== PF3D7_1212700 (Eukaryotic translation initiation factor 3 subunit A), Plasmodium falciparum ==

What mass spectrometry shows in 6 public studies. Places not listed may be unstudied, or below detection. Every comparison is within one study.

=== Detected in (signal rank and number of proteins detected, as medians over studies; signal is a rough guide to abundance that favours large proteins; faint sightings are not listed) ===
- gametocytes	rank 300 of 4300 (1 study)
- cultured cells	rank 280 of 3500 (3 studies, 99 to 590)
- asexual blood stage (Plasmodium falciparum with Homo sapiens)	rank 470 of 5900 (1 study)
- cultured cells (Plasmodium falciparum with Homo sapiens)	rank 380 of 2500 (1 study)
- stage V gametocytes	rank 930 of 2300 (1 study)